Uncharacterized protein (5572409), Aedes aegypti

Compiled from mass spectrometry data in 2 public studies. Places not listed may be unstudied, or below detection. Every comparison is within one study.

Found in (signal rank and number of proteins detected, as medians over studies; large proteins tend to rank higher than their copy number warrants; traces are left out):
testis (Aedes aegypti with Wolbachia pipientis): #60 of 2400 (1 study)
larva: #350 of 860 (1 study)
adult female: #280 of 450 (1 study)

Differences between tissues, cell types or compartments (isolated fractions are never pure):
early embryo vs testis, in Aedes aegypti: quantified only in testis (n=3)